== CDPK1 (Calcium-dependent protein kinase 1) in Plasmodium berghei ==

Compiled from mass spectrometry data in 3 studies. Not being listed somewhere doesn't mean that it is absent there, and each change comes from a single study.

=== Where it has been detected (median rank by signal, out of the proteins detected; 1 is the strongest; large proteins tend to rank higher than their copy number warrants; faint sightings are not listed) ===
• schizonts: no. 110 of 1800 (1 study)
• zygotes: no. 590 of 1200 (1 study)

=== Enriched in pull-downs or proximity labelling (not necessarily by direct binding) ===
• mCherry-PP1c pull-down vs wild-type control pull-down — anti-RFP pull-downs from Plasmodium berghei ANKA gametocytes — 2.8× (n=5)